## Cer 18:0;O2/28:0

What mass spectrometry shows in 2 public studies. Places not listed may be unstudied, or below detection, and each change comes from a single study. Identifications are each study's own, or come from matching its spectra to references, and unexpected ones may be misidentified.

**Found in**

• ear skin (Mus musculus): 2 studies

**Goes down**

• Spade vs wild type at 4 weeks — ear skin of mice at 4 weeks of age — 17x (n=3)
• Spade vs wild type at 10 weeks — ear skin of mice at 10 weeks of age — quantified only in WT 10w (n=3)